ZYX – Zyxin, Bos taurus

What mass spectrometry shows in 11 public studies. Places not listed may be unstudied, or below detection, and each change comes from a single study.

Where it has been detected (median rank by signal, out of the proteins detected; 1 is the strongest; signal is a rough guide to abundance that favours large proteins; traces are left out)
granulosa cells	rank 80 of 4100 (1 study)
MDBK cells	rank 150 of 3100 (1 study)
MDBK cells (Bos taurus with Caprine alphaherpesvirus 1)	rank 160 of 3100 (1 study)
testis	rank 280 of 4400 (1 study)
endometrial epithelial cells	rank 200 of 1700 (1 study)
blastocyst	rank 700 of 2300 (1 study)
rumen epithelium	rank 800 of 3000 (1 study)
kidney	rank 1400 of 5200 (1 study)
corpus luteum	rank 850 of 1700 (1 study)
anterior pituitary	rank 1900 of 3800 (1 study)
arcuate nucleus	rank 2300 of 4300 (1 study)

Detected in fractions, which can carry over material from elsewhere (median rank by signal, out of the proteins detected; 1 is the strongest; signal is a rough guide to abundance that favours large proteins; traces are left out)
oviduct, decellularized extracellular matrix	rank 430 of 2500 (1 study)
ovarian medulla, decellularized extracellular matrix	rank 460 of 2200 (1 study)
ovarian cortex, decellularized extracellular matrix	rank 470 of 1900 (1 study)

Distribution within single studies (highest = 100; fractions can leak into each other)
oviduct decellularized extracellular matrix 100, ovarian medulla decellularized extracellular matrix 96, ovarian cortex decellularized extracellular matrix 95, endometrium decellularized extracellular matrix 38

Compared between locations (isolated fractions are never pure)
Bos taurus decellularized extracellular matrix | endometrium vs oviduct | 2.5-fold lower (n=10)